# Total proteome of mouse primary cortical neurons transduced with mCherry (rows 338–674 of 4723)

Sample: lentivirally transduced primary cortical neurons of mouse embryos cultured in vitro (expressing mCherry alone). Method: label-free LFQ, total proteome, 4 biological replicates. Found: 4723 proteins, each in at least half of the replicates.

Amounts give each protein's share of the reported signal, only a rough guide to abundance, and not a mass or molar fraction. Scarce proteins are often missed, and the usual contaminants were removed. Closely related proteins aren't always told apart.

Acat2 (Acetyl-CoA acetyltransferase, cytosolic) [Q8CAY6]: 600 ppm; Vapa (Vesicle-associated membrane protein-associated protein A) [Q9WV55]: 600 ppm; Nop56 (Nucleolar protein 56) [Q9D6Z1]: 600 ppm; Tra2b (Transformer-2 protein homolog beta) [P62996]: 600 ppm; Rbm14 (RNA-binding protein 14) [Q8C2Q3]: 600 ppm; Phb1 (Prohibitin 1) [P67778]: 590 ppm; Snap91 (Clathrin coat assembly protein AP180) [Q61548]: 590 ppm; Ppp2ca (Serine/threonine-protein phosphatase 2A catalytic subunit alpha isoform) [P63330]: 590 ppm; Actr2 (Actin-related protein 2) [P61161]: 590 ppm; Vdac2 (Non-selective voltage-gated ion channel VDAC2) [Q60930]: 590 ppm; Map6 (Microtubule-associated protein 6) [Q7TSJ2]: 590 ppm; Psmc4 (26S proteasome regulatory subunit 6B) [P54775]: 590 ppm; Mybbp1a (Myb-binding protein 1A) [Q7TPV4]: 580 ppm.
Rps20 (Small ribosomal subunit protein uS10) [P60867]: 580 ppm; Dcx (Doublecortin) [Q9CXL6]: 580 ppm; Ppp3ca (Protein phosphatase 3 catalytic subunit alpha) [P63328]: 570 ppm; Ppfia2 (Liprin-alpha-2) [Q8BSS9]: 570 ppm; Cat (Catalase) [P24270]: 570 ppm; Ilf3 (Interleukin enhancer-binding factor 3) [Q9Z1X4]: 570 ppm; Aldoc (Fructose-bisphosphate aldolase C) [P05063]: 570 ppm; Stmn1 (Stathmin) [P54227]: 570 ppm; Pafah1b1 (Platelet-activating factor acetylhydrolase IB subunit beta) [P63005]: 570 ppm; Top1 (DNA topoisomerase 1) [Q04750]: 570 ppm; Psmc3 (26S proteasome regulatory subunit 6A) [O88685]: 560 ppm; Map1a (Microtubule-associated protein 1A) [Q9QYR6]: 560 ppm; Dync1li1 (Cytoplasmic dynein 1 light intermediate chain 1) [Q8R1Q8]: 560 ppm.
Rpl12 (Large ribosomal subunit protein uL11) [P35979]: 560 ppm; Atp6v0a1 (V-type proton ATPase 116 kDa subunit a 1) [Q9Z1G4]: 560 ppm; Map4 (Microtubule-associated protein 4) [P27546]: 560 ppm; Gars1 (Glycine--tRNA ligase) [Q9CZD3]: 560 ppm; Usp9x (Ubiquitin carboxyl-terminal hydrolase 9X) [P70398]: 550 ppm; Psmc2 (26S proteasome regulatory subunit 7) [P46471]: 550 ppm; Ogdh (2-oxoglutarate dehydrogenase complex component E1) [Q60597]: 550 ppm; Srsf2 (Serine/arginine-rich splicing factor 2) [Q62093]: 550 ppm; Elavl1 (ELAV-like protein 1) [P70372]: 550 ppm; Slc25a1 (Tricarboxylate transport protein, mitochondrial) [Q8JZU2]: 550 ppm; Psmc5 (26S proteasome regulatory subunit 8) [P62196]: 540 ppm; Elavl4 (ELAV-like protein 4) [Q61701]: 540 ppm; Rab7a (Ras-related protein Rab-7a) [P51150]: 540 ppm.
Rps24 (Small ribosomal subunit protein eS24) [P62849]: 540 ppm; Tardbp (TAR DNA-binding protein 43) [Q921F2]: 540 ppm; Hint1 (Adenosine 5'-monophosphoramidase HINT1) [P70349]: 530 ppm; Ppa1 (Inorganic pyrophosphatase) [Q9D819]: 530 ppm; Gna11 (Guanine nucleotide-binding protein subunit alpha-11) [P21278]: 520 ppm; Srsf6 (Serine/arginine-rich splicing factor 6) [Q3TWW8]: 520 ppm; Syncrip (Heterogeneous nuclear ribonucleoprotein Q) [Q7TMK9]: 520 ppm; Hsph1 (Heat shock protein 105 kDa) [Q61699]: 520 ppm; P4hb (Protein disulfide-isomerase) [P09103]: 520 ppm; Arl8b (ADP-ribosylation factor-like protein 8B) [Q9CQW2]: 510 ppm; Ckap5 (Cytoskeleton-associated protein 5) [A2AGT5]: 510 ppm; Hsd17b12 (Very-long-chain 3-oxoacyl-CoA reductase) [O70503]: 510 ppm; Prkcg (Protein kinase C gamma type) [P63318]: 510 ppm.
Fdps (Farnesyl pyrophosphate synthase) [Q920E5]: 510 ppm; Psmc6 (26S proteasome regulatory subunit 10B) [P62334]: 510 ppm; Rplp2 (Large ribosomal subunit protein P2) [P99027]: 500 ppm; Syn2 (Synapsin-2) [Q64332]: 500 ppm; Dmxl2 (DmX-like protein 2) [Q8BPN8]: 500 ppm; Kif21b (Kinesin-like protein KIF21B) [Q9QXL1]: 500 ppm; Rpl29 (Large ribosomal subunit protein eL29) [P47915]: 500 ppm; G3bp2 (Ras GTPase-activating protein-binding protein 2) [P97379]: 500 ppm; Tpt1 (Translationally-controlled tumor protein) [P63028]: 490 ppm; Rpl36 (Large ribosomal subunit protein eL36) [P47964]: 490 ppm; Csnk2b (Casein kinase II subunit beta) [P67871]: 490 ppm; Rps10 (Small ribosomal subunit protein eS10) [P63325]: 490 ppm; Acaca (Acetyl-CoA carboxylase 1) [Q5SWU9]: 480 ppm.
Rpl30 (Large ribosomal subunit protein eL30) [P62889]: 480 ppm; Rpn1 (Dolichyl-diphosphooligosaccharide--protein glycosyltransferase subunit 1) [Q91YQ5]: 480 ppm; Arpc4 (Actin-related protein 2/3 complex subunit 4) [P59999]: 480 ppm; Rpl22 (Large ribosomal subunit protein eL22) [P67984]: 480 ppm; Cotl1 (Coactosin-like protein) [Q9CQI6]: 480 ppm; Marcks (Myristoylated alanine-rich C-kinase substrate) [P26645]: 480 ppm; Naa15 (N-alpha-acetyltransferase 15, NatA auxiliary subunit) [Q80UM3]: 480 ppm; Dctn2 (Dynactin subunit 2) [Q99KJ8]: 480 ppm; Parp1 (Poly [ADP-ribose] polymerase 1) [P11103]: 480 ppm; Septin11 (Septin-11) [Q8C1B7]: 480 ppm; Atp1a1 (Sodium/potassium-transporting ATPase subunit alpha-1) [Q8VDN2]: 470 ppm; Pafah1b3 (Platelet-activating factor acetylhydrolase IB subunit alpha1) [Q61205]: 470 ppm; Dlat (Dihydrolipoyllysine-residue acetyltransferase component of pyruvate dehydrogenase complex, mitochondrial) [Q8BMF4]: 470 ppm.
Cdh13 (Cadherin-13) [Q9WTR5]: 470 ppm; Clip2 (CAP-Gly domain-containing linker protein 2) [Q9Z0H8]: 470 ppm; Psmc1 (26S proteasome regulatory subunit 4) [P62192]: 460 ppm; Gnb2 (Guanine nucleotide-binding protein G(I)/G(S)/G(T) subunit beta-2) [P62880]: 460 ppm; Copb1 (Coatomer subunit beta) [Q9JIF7]: 460 ppm; Hsd17b10 (3-hydroxyacyl-CoA dehydrogenase type-2) [O08756]: 460 ppm; Dnaja1 (DnaJ homolog subfamily A member 1) [P63037]: 460 ppm; Celf2 (CUGBP Elav-like family member 2) [Q9Z0H4]: 460 ppm; Rab2a (Ras-related protein Rab-2A) [P53994]: 460 ppm; Upf1 (Regulator of nonsense transcripts 1) [Q9EPU0]: 460 ppm; Slc25a11 (Mitochondrial 2-oxoglutarate/malate carrier protein) [Q9CR62]: 460 ppm; Cep170 (Centrosomal protein of 170 kDa) [Q6A065]: 460 ppm; H1-2 (Histone H1.2) [P15864]: 460 ppm.
Klc1 (Kinesin light chain 1) [O88447]: 450 ppm; Cap1 (Adenylyl cyclase-associated protein 1) [P40124]: 450 ppm; Cyb5r3 (NADH-cytochrome b5 reductase 3) [Q9DCN2]: 450 ppm; Ralgapa1 (Ral GTPase-activating protein subunit alpha-1) [Q6GYP7]: 450 ppm; Clasp2 (CLIP associating protein 2) [Q08EB5]: 450 ppm; Aldh18a1 (Delta-1-pyrroline-5-carboxylate synthase) [Q9Z110]: 450 ppm; Sfxn3 (Sideroflexin-3) [Q91V61]: 450 ppm; Rac1/Rac2 (Ras-related C3 botulinum toxin substrate 1) [P63001]: 450 ppm; Sucla2 (Succinate--CoA ligase [ADP-forming] subunit beta, mitochondrial) [Q9Z2I9]: 450 ppm; Khdrbs1 (KH domain-containing, RNA-binding, signal transduction-associated protein 1) [Q60749]: 450 ppm; Prmt1 (Protein arginine N-methyltransferase 1) [Q9JIF0]: 450 ppm; Ppp2r2a (Serine/threonine-protein phosphatase 2A 55 kDa regulatory subunit B alpha isoform) [Q6P1F6]: 450 ppm; Eif2s3x (Eukaryotic translation initiation factor 2 subunit 3, X-linked) [Q9Z0N1]: 450 ppm.
Strap (Serine-threonine kinase receptor-associated protein) [Q9Z1Z2]: 450 ppm; Fbl (rRNA 2'-O-methyltransferase fibrillarin) [P35550]: 440 ppm; Eef1b (Elongation factor 1-beta) [O70251]: 440 ppm; Ctnna2 (Catenin alpha-2) [Q61301]: 440 ppm; Capzb (F-actin-capping protein subunit beta) [P47757]: 440 ppm; Rps12 (Small ribosomal subunit protein eS12) [P63323]: 440 ppm; Mapre1 (Microtubule-associated protein RP/EB family member 1) [Q61166]: 440 ppm; Mthfd1 (C-1-tetrahydrofolate synthase, cytoplasmic) [Q922D8]: 440 ppm; Cadps (Calcium-dependent secretion activator 1) [Q80TJ1]: 440 ppm; Cenpv (Centromere protein V) [Q9CXS4]: 440 ppm; Chd4 (Chromodomain-helicase-DNA-binding protein 4) [Q6PDQ2]: 440 ppm; Fkbp4 (Peptidyl-prolyl cis-trans isomerase FKBP4) [P30416]: 430 ppm; Gsk3b (Glycogen synthase kinase-3 beta) [Q9WV60]: 430 ppm.
Vars1 (Valine--tRNA ligase) [Q9Z1Q9]: 430 ppm; Gprin1 (G protein-regulated inducer of neurite outgrowth 1) [Q3UNH4]: 430 ppm; Lrrc59 (Leucine-rich repeat-containing protein 59) [Q922Q8]: 430 ppm; Nars1 (Asparagine--tRNA ligase, cytoplasmic) [Q8BP47]: 430 ppm; Ptges3 (Prostaglandin E synthase 3) [Q9R0Q7]: 430 ppm; Ubr4 (E3 ubiquitin-protein ligase UBR4) [A2AN08]: 430 ppm; Caprin1 (Caprin-1) [Q60865]: 430 ppm; Wdr47 (WD repeat-containing protein 47) [Q8CGF6]: 420 ppm; Cox5a (Cytochrome c oxidase subunit 5A, mitochondrial) [P12787]: 420 ppm; Kif1a (Kinesin-like protein KIF1A) [P33173]: 420 ppm; Atp6v1e1 (V-type proton ATPase subunit E 1) [P50518]: 420 ppm; Myh9 (Myosin-9) [Q8VDD5]: 420 ppm; Rufy3 (Protein RUFY3) [Q9D394]: 420 ppm.
Rars1 (Arginine--tRNA ligase, cytoplasmic) [Q9D0I9]: 420 ppm; Ckap4 (Cytoskeleton-associated protein 4) [Q8BMK4]: 420 ppm; Rab11b (Ras-related protein Rab-11B) [P46638]: 420 ppm; Xpo1 (Exportin-1) [Q6P5F9]: 420 ppm; Eef1a2 (Elongation factor 1-alpha 2) [P62631]: 420 ppm; Ndufa9 (NADH dehydrogenase [ubiquinone] 1 alpha subcomplex subunit 9, mitochondrial) [Q9DC69]: 420 ppm; Ilf2 (Interleukin enhancer-binding factor 2) [Q9CXY6]: 420 ppm; Eif4g1 (Eukaryotic translation initiation factor 4 gamma 1) [Q6NZJ6]: 420 ppm; Tpm3 (Tropomyosin alpha-3 chain) [P21107]: 410 ppm; Fh (Fumarate hydratase, mitochondrial) [P97807]: 410 ppm; Gcn1 (Stalled ribosome sensor GCN1) [E9PVA8]: 410 ppm; Etfa (Electron transfer flavoprotein subunit alpha, mitochondrial) [Q99LC5]: 410 ppm; Coro1c (Coronin-1C) [Q9WUM4]: 410 ppm.
Ddah1 (N(G),N(G)-dimethylarginine dimethylaminohydrolase 1) [Q9CWS0]: 410 ppm; Cttn (Src substrate cortactin) [Q60598]: 410 ppm; Eif3i (Eukaryotic translation initiation factor 3 subunit I) [Q9QZD9]: 410 ppm; Capza2 (F-actin-capping protein subunit alpha-2) [P47754]: 410 ppm; Dnaja2 (DnaJ homolog subfamily A member 2) [Q9QYJ0]: 410 ppm; Vsnl1 (Visinin-like protein 1) [P62761]: 410 ppm; Thy1 (Thy-1 membrane glycoprotein) [P01831]: 410 ppm; Rhoa (Transforming protein RhoA) [Q9QUI0]: 410 ppm; Gspt1 (Eukaryotic peptide chain release factor GTP-binding subunit ERF3A) [Q8R050]: 410 ppm; Copb2 (Coatomer subunit beta') [O55029]: 400 ppm; Asns (Asparagine synthetase [glutamine-hydrolyzing]) [Q61024]: 400 ppm; Ube2n (Ubiquitin-conjugating enzyme E2 N) [P61089]: 400 ppm; Hyou1 (Hypoxia up-regulated protein 1) [Q9JKR6]: 400 ppm.
Rab10 (Ras-related protein Rab-10) [P61027]: 400 ppm; Coro1a (Coronin-1A) [O89053]: 400 ppm; Add1 (Alpha-adducin) [Q9QYC0]: 400 ppm; Psmd13 (26S proteasome non-ATPase regulatory subunit 13) [Q9WVJ2]: 400 ppm; Gmps (GMP synthase [glutamine-hydrolyzing]) [Q3THK7]: 400 ppm; U2af1 (Splicing factor U2AF 35 kDa subunit) [Q9D883]: 400 ppm; Ipo5 (Importin-5) [Q8BKC5]: 400 ppm; Lsamp (Limbic system-associated membrane protein) [Q8BLK3]: 400 ppm; Rab14 (Ras-related protein Rab-14) [Q91V41]: 400 ppm; Hnrnpf (Heterogeneous nuclear ribonucleoprotein F) [Q9Z2X1]: 390 ppm; L1cam (Neural cell adhesion molecule L1) [P11627]: 390 ppm; Septin7 (Septin) [E9Q9F5]: 390 ppm; Stau2 (Double-stranded RNA-binding protein Staufen homolog 2) [Q8CJ67]: 390 ppm.
H1-1 (Histone H1.1) [P43275]: 390 ppm; Ctnnb1 (Catenin beta-1) [Q02248]: 390 ppm; Ctnnd2 (Catenin delta-2) [O35927]: 390 ppm; Cbr1 (Carbonyl reductase [NADPH] 1) [P48758]: 390 ppm; Dld (Dihydrolipoyl dehydrogenase, mitochondrial) [O08749]: 390 ppm; Eif3b (Eukaryotic translation initiation factor 3 subunit B) [Q8JZQ9]: 390 ppm; Suclg1 (Succinate--CoA ligase [ADP/GDP-forming] subunit alpha, mitochondrial) [Q9WUM5]: 390 ppm; Prps1 (Ribose-phosphate pyrophosphokinase 1) [Q9D7G0]: 390 ppm; Cad (Multifunctional protein CAD) [B2RQC6]: 390 ppm; Vps29 (Vacuolar protein sorting-associated protein 29) [Q9QZ88]: 390 ppm; Septin5 (Septin-5) [Q9Z2Q6]: 380 ppm; Txn (Thioredoxin) [P10639]: 380 ppm; Alg2 (Alpha-1,3/1,6-mannosyltransferase ALG2) [Q9DBE8]: 380 ppm.
Mtch2 (Mitochondrial carrier homolog 2) [Q791V5]: 380 ppm; Camk2d (calcium/calmodulin-dependent protein kinase) [E9Q1T1]: 380 ppm; Eef1d (Elongation factor 1-delta) [P57776]: 380 ppm; Mtx2 (Metaxin-2) [O88441]: 380 ppm; Itsn1 (Intersectin-1) [Q9Z0R4]: 380 ppm; Pgam5 (Serine/threonine-protein phosphatase PGAM5, mitochondrial) [Q8BX10]: 380 ppm; Sars1 (Serine--tRNA ligase, cytoplasmic) [P26638]: 380 ppm; Crip2 (Cysteine-rich protein 2) [Q9DCT8]: 380 ppm; Ola1 (Obg-like ATPase 1) [Q9CZ30]: 380 ppm; Atp6v1h (V-type proton ATPase subunit H) [Q8BVE3]: 380 ppm; Rap1gds1 (Rap1 GTPase-GDP dissociation stimulator 1) [E9Q912]: 380 ppm; Cacna2d1 (Voltage-dependent calcium channel subunit alpha-2/delta-1) [O08532]: 380 ppm; Echs1 (Enoyl-CoA hydratase, mitochondrial) [Q8BH95]: 380 ppm.
Gnaq (Guanine nucleotide-binding protein G(q) subunit alpha) [P21279]: 380 ppm; Sod1 (Superoxide dismutase [Cu-Zn]) [P08228]: 380 ppm; Bclaf1 (Bcl-2-associated transcription factor 1) [Q8K019]: 380 ppm; Ehd1 (EH domain-containing protein 1) [Q9WVK4]: 380 ppm; U2af2 (Splicing factor U2AF 65 kDa subunit) [P26369]: 380 ppm; Mtco2 (Cytochrome c oxidase subunit 2) [P00405]: 380 ppm; Idh2 (Isocitrate dehydrogenase [NADP], mitochondrial) [P54071]: 380 ppm; Acadvl (Very long-chain specific acyl-CoA dehydrogenase, mitochondrial) [P50544]: 370 ppm; Ybx1 (Y-box-binding protein 1) [P62960]: 370 ppm; Map1lc3b (Microtubule-associated protein 1 light chain 3 beta) [Q9CQV6]: 370 ppm; Ube2o ((E3-independent) E2 ubiquitin-conjugating enzyme UBE2O) [Q6ZPJ3]: 370 ppm; Prdx5 (Peroxiredoxin-5, mitochondrial) [P99029]: 370 ppm; Ruvbl1 (RuvB-like 1) [P60122]: 370 ppm.
Psmd1 (26S proteasome non-ATPase regulatory subunit 1) [Q3TXS7]: 370 ppm; Gnai2 (Guanine nucleotide-binding protein G(i) subunit alpha-2) [P08752]: 370 ppm; Psmd12 (26S proteasome non-ATPase regulatory subunit 12) [Q9D8W5]: 370 ppm; Pcbp1 (Poly(rC)-binding protein 1) [P60335]: 370 ppm; Supt16h (FACT complex subunit SPT16) [Q920B9]: 370 ppm; Septin3 (Neuronal-specific septin-3) [Q9Z1S5]: 370 ppm; Myl6 (Myosin light polypeptide 6) [Q60605]: 370 ppm; Rps27 (Small ribosomal subunit protein eS27) [Q6ZWU9]: 370 ppm; Glrx3 (Glutaredoxin-3) [Q9CQM9]: 370 ppm; Trio (Triple functional domain protein) [Q0KL02]: 370 ppm; Farsb (Phenylalanine--tRNA ligase beta subunit) [Q9WUA2]: 360 ppm; Psip1 (PC4 and SFRS1-interacting protein) [Q99JF8]: 360 ppm; Ina (Alpha-internexin) [P46660]: 360 ppm.
Stx1b (Syntaxin-1B) [P61264]: 360 ppm; Tpp2 (Tripeptidyl-peptidase 2) [Q64514]: 360 ppm; Uqcrc1 (Cytochrome b-c1 complex subunit 1, mitochondrial) [Q9CZ13]: 360 ppm; Thrap3 (Thyroid hormone receptor-associated protein 3) [Q569Z6]: 360 ppm; Atat1 (Alpha-tubulin N-acetyltransferase 1) [Q8K341]: 360 ppm; Nap1l4 (Nucleosome assembly protein 1-like 4) [Q78ZA7]: 360 ppm; Opa1 (Dynamin-like GTPase OPA1, mitochondrial) [P58281]: 360 ppm; Ube2v1 (Ubiquitin-conjugating enzyme E2 variant 1) [Q9CZY3]: 360 ppm; Pfkp (ATP-dependent 6-phosphofructokinase, platelet type) [Q9WUA3]: 360 ppm; Oga (Protein O-GlcNAcase) [Q9EQQ9]: 360 ppm; Cdc42bpb (Serine/threonine-protein kinase MRCK beta) [Q7TT50]: 360 ppm; Vps26b (Vacuolar protein sorting-associated protein 26B) [Q8C0E2]: 360 ppm; Dbi (Acyl-CoA-binding protein) [P31786]: 350 ppm.
Wdr7 (WD repeat-containing protein 7) [Q920I9]: 350 ppm; Erh (Enhancer of rudimentary homolog) [P84089]: 350 ppm; Dlst (Dihydrolipoyllysine-residue succinyltransferase component of 2-oxoglutarate dehydrogenase complex, mitochondrial) [Q9D2G2]: 350 ppm; Bsn (Protein bassoon) [O88737]: 350 ppm; Srgap2 (SLIT-ROBO Rho GTPase-activating protein 2) [Q91Z67]: 350 ppm; Psat1 (Phosphoserine aminotransferase) [Q99K85]: 350 ppm; Pgrmc1 (Membrane-associated progesterone receptor component 1) [O55022]: 350 ppm; Park7 (Parkinson disease protein 7 homolog) [Q99LX0]: 350 ppm; Elavl3 (ELAV-like protein 3) [Q60900]: 350 ppm; Farsa (Phenylalanine--tRNA ligase alpha subunit) [Q8C0C7]: 350 ppm; Set (Protein SET) [Q9EQU5]: 350 ppm; Gpc2 (Glypican-2) [Q8BKV1]: 350 ppm; Fus (RNA-binding protein FUS) [P56959]: 350 ppm.
Ctbp1 (C-terminal-binding protein 1) [O88712]: 350 ppm; Arhgdia (Rho GDP-dissociation inhibitor 1) [Q99PT1]: 350 ppm; Nedd4 (E3 ubiquitin-protein ligase NEDD4) [P46935]: 340 ppm; Ctsd (Cathepsin D) [P18242]: 340 ppm; Dpysl4 (Dihydropyrimidinase-related protein 4) [O35098]: 340 ppm; Sugp2 (SURP and G-patch domain-containing protein 2) [Q8CH09]: 340 ppm; Rbm39 (RNA-binding protein 39) [Q8VH51]: 340 ppm; Huwe1 (E3 ubiquitin-protein ligase HUWE1) [Q7TMY8]: 340 ppm; Pc (Pyruvate carboxylase, mitochondrial) [Q05920]: 340 ppm; Cmpk1 (UMP-CMP kinase) [Q9DBP5]: 340 ppm; Hdac2 (Histone deacetylase 2) [P70288]: 340 ppm; Taldo1 (Transaldolase) [Q93092]: 340 ppm; Rpl36a (Large ribosomal subunit protein eL42) [P83882]: 340 ppm.
Eif2s1 (Eukaryotic translation initiation factor 2 subunit 1) [Q6ZWX6]: 340 ppm; Glul (Glutamine synthetase) [P15105]: 340 ppm; Copg1 (Coatomer subunit gamma-1) [Q9QZE5]: 340 ppm; Rala (Ras-related protein Ral-A) [P63321]: 340 ppm; Otub1 (Ubiquitin thioesterase OTUB1) [Q7TQI3]: 340 ppm; Prep (Prolyl endopeptidase) [Q9QUR6]: 340 ppm; Ddx6 (Probable ATP-dependent RNA helicase DDX6) [P54823]: 340 ppm; Kif5b (Kinesin-1 heavy chain) [Q61768]: 340 ppm; Abat (4-aminobutyrate aminotransferase, mitochondrial) [P61922]: 340 ppm; Hacd3 (Very-long-chain (3R)-3-hydroxyacyl-CoA dehydratase 3) [Q8K2C9]: 340 ppm; Elp1 (Elongator complex protein 1) [Q7TT37]: 340 ppm; Ctps1 (CTP synthase 1) [P70698]: 340 ppm; Rab5c (Ras-related protein Rab-5C) [P35278]: 340 ppm.
Edc4 (Enhancer of mRNA-decapping protein 4) [Q3UJB9]: 340 ppm; Syngap1 (Ras/Rap GTPase-activating protein SynGAP) [F6SEU4]: 340 ppm; Camkv (CaM kinase-like vesicle-associated protein) [Q3UHL1]: 340 ppm; Cdc42 (Cell division control protein 42 homolog) [P60766]: 340 ppm; Sf3b1 (Splicing factor 3B subunit 1) [Q99NB9]: 340 ppm; Hnrnpab (Heterogeneous nuclear ribonucleoprotein A/B) [Q99020]: 340 ppm; Nop58 (Nucleolar protein 58) [Q6DFW4]: 340 ppm; Scrn1 (Secernin-1) [Q9CZC8]: 340 ppm; Sub1 (Activated RNA polymerase II transcriptional coactivator p15) [P11031]: 330 ppm; Pfn2 (Profilin-2) [Q9JJV2]: 330 ppm; Gls (Glutaminase kidney isoform, mitochondrial) [D3Z7P3]: 330 ppm; Prdx6 (Peroxiredoxin-6) [Q6GT24]: 330 ppm; Cpe (Carboxypeptidase E) [Q00493]: 330 ppm.
Arf4 (ADP-ribosylation factor 4) [P61750]: 330 ppm; Srp72 (Signal recognition particle subunit SRP72) [F8VQC1]: 330 ppm; Snrnp70 (U1 small nuclear ribonucleoprotein 70 kDa) [Q62376]: 330 ppm; Nsdhl (Sterol-4-alpha-carboxylate 3-dehydrogenase, decarboxylating) [Q9R1J0]: 330 ppm; Actn4 (Alpha-actinin-4) [P57780]: 330 ppm; Serbp1 (SERPINE1 mRNA-binding protein 1) [Q9CY58]: 320 ppm; Arpc3 (Actin-related protein 2/3 complex subunit 3) [Q9JM76]: 320 ppm; Eif4a2 (Eukaryotic initiation factor 4A-II) [P10630]: 320 ppm; Tecr (Very-long-chain enoyl-CoA reductase) [Q9CY27]: 320 ppm; Aldh1l1 (Cytosolic 10-formyltetrahydrofolate dehydrogenase) [Q8R0Y6]: 320 ppm; Ssrp1 (FACT complex subunit SSRP1) [Q08943]: 320 ppm; Add2 (Beta-adducin) [Q9QYB8]: 320 ppm; Mars1 (Methionine--tRNA ligase, cytoplasmic) [Q68FL6]: 320 ppm.
Srgap3 (SLIT-ROBO Rho GTPase-activating protein 3) [Q812A2]: 320 ppm; Smarca5 (SWI/SNF-related matrix-associated actin-dependent regulator of chromatin subfamily A member 5) [Q91ZW3]: 320 ppm; Plxna1 (Plexin-A1) [P70206]: 320 ppm; Atp5if1 (ATPase inhibitor, mitochondrial) [O35143]: 320 ppm; Nav1 (Neuron navigator 1) [Q8CH77]: 310 ppm; Eif3l (Eukaryotic translation initiation factor 3 subunit L) [Q8QZY1]: 310 ppm; Gpd2 (Glycerol-3-phosphate dehydrogenase, mitochondrial) [Q64521]: 310 ppm; Phyhipl (Phytanoyl-CoA hydroxylase-interacting protein-like) [Q8BGT8]: 310 ppm; Hnrnph2 (Heterogeneous nuclear ribonucleoprotein H2) [P70333]: 310 ppm; Ppib (Peptidyl-prolyl cis-trans isomerase B) [P24369]: 310 ppm; Aldh2 (Aldehyde dehydrogenase, mitochondrial) [P47738]: 310 ppm; Hsd17b4 (Peroxisomal multifunctional enzyme type 2) [P51660]: 310 ppm; Sdhb (Succinate dehydrogenase [ubiquinone] iron-sulfur subunit, mitochondrial) [Q9CQA3]: 310 ppm.
Agrn (Agrin) [A2ASQ1]: 310 ppm; Atad3a (ATPase family AAA domain-containing protein 3A) [Q925I1]: 310 ppm; Cmas (N-acylneuraminate cytidylyltransferase) [Q99KK2]: 310 ppm; Prkce (Protein kinase C epsilon type) [P16054]: 300 ppm; Git1 (ARF GTPase-activating protein GIT1) [Q68FF6]: 300 ppm; Shmt2 (Serine hydroxymethyltransferase, mitochondrial) [Q9CZN7]: 300 ppm; Ddx21 (Nucleolar RNA helicase 2) [Q9JIK5]: 300 ppm; Hadhb (Trifunctional enzyme subunit beta, mitochondrial) [Q99JY0]: 300 ppm; Psmd14 (26S proteasome non-ATPase regulatory subunit 14) [O35593]: 300 ppm; Cdk5 (Cyclin-dependent kinase 5) [P49615]: 300 ppm; Gap43 (Neuromodulin) [P06837]: 300 ppm; Ruvbl2 (RuvB-like 2) [Q9WTM5]: 300 ppm; Ipo7 (Importin-7) [Q9EPL8]: 300 ppm.
Oat (Ornithine aminotransferase, mitochondrial) [P29758]: 300 ppm; Pclo (Protein piccolo) [Q9QYX7]: 300 ppm; Smarca4 (SWI/SNF-related matrix-associated actin-dependent regulator of chromatin subfamily A member 4) [Q3TKT4]: 300 ppm; Atp1a2 (Sodium/potassium-transporting ATPase subunit alpha-2) [Q6PIE5]: 300 ppm; Nap1l1 (Nucleosome assembly protein 1-like 1) [P28656]: 300 ppm; Eloc (Elongin-C) [P83940]: 300 ppm; Khsrp (Far upstream element-binding protein 2) [Q3U0V1]: 300 ppm; Synj1 (Synaptojanin-1) [Q8CHC4]: 290 ppm; Atp6v1d (V-type proton ATPase subunit D) [P57746]: 290 ppm; Ctnnd1 (Catenin delta-1) [P30999]: 290 ppm; Cask (Peripheral plasma membrane protein CASK) [O70589]: 290 ppm; Nrxn2 (Neurexin-2) [E9Q7X7]: 290 ppm.